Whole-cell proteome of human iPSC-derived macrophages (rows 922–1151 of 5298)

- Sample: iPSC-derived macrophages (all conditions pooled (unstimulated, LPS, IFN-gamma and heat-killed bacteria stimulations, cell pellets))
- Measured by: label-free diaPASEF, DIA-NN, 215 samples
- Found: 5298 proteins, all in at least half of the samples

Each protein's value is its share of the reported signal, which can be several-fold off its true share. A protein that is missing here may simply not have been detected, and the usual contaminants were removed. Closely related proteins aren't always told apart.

- TECR; 0.019%, seen in 213 of 215
- UFL1; 0.019%
- LBR; 0.019%
- GMPPB; 0.019%
- HLA-A; 0.019%
- NDUFA2; 0.019%
- BST1; 0.019%
- HARS1; 0.019%
- C4B; 0.019%
- SULT1A1; 0.019%
- IGF2BP2; 0.019%
- MICAL2; 0.019%
- UBA6; 0.019%
- CYB5R3; 0.019%
- SARS1; 0.019%
- HINT1; 0.019%
- SDF2L1; 0.019%, seen in 207 of 215
- KRT18; 0.019%, seen in 201 of 215
- HMGB3; 0.019%
- IFI16; 0.019%
- ATP6V1C1; 0.019%
- SEC31A; 0.019%
- SLC25A11; 0.019%
- RAD23B; 0.019%, seen in 210 of 215
- RDX; 0.019%
- PSAP; 0.019%
- LILRB5; 0.019%
- CBR1; 0.019%
- SPCS3; 0.019%
- MARS1; 0.019%
- MICAL1; 0.019%
- ACSL3; 0.019%
- DHRS7; 0.019%
- INA; 0.019%
- PLEKHO2; 0.018%
- M6PR; 0.018%
- ANPEP; 0.018%
- SH3KBP1; 0.018%
- TOM1; 0.018%
- CD2AP; 0.018%
- ARSA; 0.018%
- MTM1; 0.018%, seen in 214 of 215
- ACOT7; 0.018%
- FARSB; 0.018%
- NDUFA9; 0.018%
- EIF2S1; 0.018%
- CAST; 0.018%
- BTF3L4; 0.018%, seen in 199 of 215
- QKI; 0.018%
- RRAGC; 0.018%
- PSMD1; 0.018%
- DDB1; 0.018%
- GOPC; 0.018%, seen in 178 of 215
- CNPY3; 0.018%
- MPI; 0.018%
- CASP3; 0.018%, seen in 214 of 215
- STK4; 0.018%
- GATD1; 0.018%
- VARS1; 0.018%
- ATG3; 0.018%
- PLA2G4A; 0.018%
- SNRPD1; 0.018%
- ESYT1; 0.018%
- EIF3I; 0.018%
- DNAJB6; 0.018%
- NPC1; 0.018%
- DPP4; 0.018%
- RRAGA; 0.018%
- STXBP2; 0.018%
- BID; 0.018%
- UQCRB; 0.018%
- DDX23; 0.018%
- PICALM; 0.018%
- ARF6; 0.018%, seen in 214 of 215
- AKR7A2; 0.018%
- NDUFV1; 0.018%
- PPP3CA; 0.018%
- EPRS1; 0.018%
- CHID1; 0.018%
- VAC14; 0.018%
- RPS6KA3; 0.018%
- AP3B1; 0.018%
- POR; 0.018%
- FCGBP; 0.017%
- PCNA; 0.017%
- SPCS2; 0.017%, seen in 178 of 215
- LMAN1; 0.017%
- IMPA1; 0.017%
- PPP1R12A; 0.017%
- CAPRIN1; 0.017%
- PARVG; 0.017%
- FMNL2; 0.017%
- RTCB; 0.017%
- WDR91; 0.017%
- SPPL2A; 0.017%
- SSR4; 0.017%
- C1QBP; 0.017%
- EVL; 0.017%
- SERPINB8; 0.017%
- IPO7; 0.017%
- GCN1; 0.017%
- DPP3; 0.017%
- NMNAT1; 0.017%, seen in 210 of 215
- TMOD3; 0.017%
- ABI3; 0.017%
- ADH5; 0.017%
- DDX17; 0.017%
- FDXR; 0.017%
- LUC7L2; 0.017%
- GLS; 0.017%
- OGDH; 0.017%
- RBM12; 0.017%
- TUBB4A; 0.017%, seen in 175 of 215
- CAB39; 0.017%
- SLC25A13; 0.017%
- CRYL1; 0.017%
- DHRS4; 0.017%
- KMT2D; 0.017%, seen in 181 of 215
- PEA15; 0.017%, seen in 213 of 215
- CASP10; 0.017%, seen in 212 of 215
- PXN; 0.017%, seen in 200 of 215
- ACAA1; 0.017%
- NOP58; 0.017%
- CHCHD3; 0.017%
- BUB3; 0.017%
- CPNE3; 0.017%
- TM9SF3; 0.017%
- IFI30; 0.017%, seen in 200 of 215
- PRCP; 0.017%
- RPL37A; 0.017%, seen in 210 of 215
- MANF; 0.017%, seen in 214 of 215
- GRHPR; 0.017%
- TMA7B/TMA7; 0.017%, seen in 180 of 215
- GARS1; 0.017%
- PSMD13; 0.017%
- PSMD12; 0.017%
- PPA2; 0.017%
- NDUFB4; 0.017%
- SDHA; 0.017%
- SLIRP; 0.017%
- PLCG2; 0.017%
- SEC24D; 0.017%
- CYB5R1; 0.017%, seen in 214 of 215
- PRKDC; 0.017%
- NUDC; 0.017%
- AGR2; 0.017%, seen in 206 of 215
- RPS17; 0.017%
- DOCK2; 0.017%
- FUCA2; 0.017%
- VAPB; 0.016%
- PAICS; 0.016%
- BAIAP2; 0.016%
- RIGI; 0.016%, seen in 210 of 215
- TNPO1; 0.016%
- MNDA; 0.016%
- NDUFS3; 0.016%
- U2AF1; 0.016%, seen in 202 of 215
- NRP1; 0.016%
- DDX1; 0.016%
- HMGCL; 0.016%
- SASH3; 0.016%
- HK2; 0.016%
- CTBS; 0.016%
- SIPA1; 0.016%
- HS1BP3; 0.016%
- SERPINH1; 0.016%
- SF3B2; 0.016%, seen in 213 of 215
- STK10; 0.016%
- VPS37B; 0.016%
- ARHGEF1; 0.016%
- CALM1/CALM2/CALM3; 0.016%, seen in 212 of 215
- TOMM40; 0.016%, seen in 209 of 215
- PRPF8; 0.016%
- MOB1B/MOB1A; 0.016%
- AIMP1; 0.016%
- PSMD14; 0.016%
- AP1M1; 0.016%
- UBE2K; 0.016%
- VTA1; 0.016%, seen in 214 of 215
- CNP; 0.016%
- TRA2B; 0.016%
- PDLIM5; 0.016%
- FLII; 0.016%
- RPS15; 0.016%, seen in 185 of 215
- HNRNPH1; 0.016%
- ARHGAP18; 0.016%
- ACTL6A; 0.016%
- SPG21; 0.016%
- YWHAQ; 0.016%
- PRPF19; 0.016%
- EIF2S2; 0.016%
- ABHD12; 0.016%
- ITGB5; 0.016%
- HNRNPAB; 0.016%
- EIF2S3; 0.016%
- LETM1; 0.016%
- AFG3L2; 0.016%
- SNRNP70; 0.016%
- PSMD5; 0.016%
- SNAP23; 0.016%
- SAMSN1; 0.016%, seen in 212 of 215
- ITGAM; 0.016%
- ITPA; 0.016%
- SEC61B; 0.016%, seen in 198 of 215
- EIF3E; 0.016%
- HDLBP; 0.015%
- VPS11; 0.015%
- SERPINF1; 0.015%, seen in 209 of 215
- PDHA1; 0.015%, seen in 214 of 215
- ABI1; 0.015%, seen in 213 of 215
- ASPH; 0.015%
- ZC3HAV1; 0.015%
- SPR; 0.015%
- NDUFA11; 0.015%
- CCDC22; 0.015%
- FBL; 0.015%
- PITPNB; 0.015%, seen in 213 of 215
- RNPS1; 0.015%
- SPAG9; 0.015%
- SRRM2; 0.015%
- EIF3F; 0.015%
- FKBP3; 0.015%
- STXBP3; 0.015%
- PTPA; 0.015%
- NUCB1; 0.015%
- HCFC1; 0.015%
- HNRNPH3; 0.015%
- NUBP2; 0.015%
- GART; 0.015%
- VPS25; 0.015%, seen in 206 of 215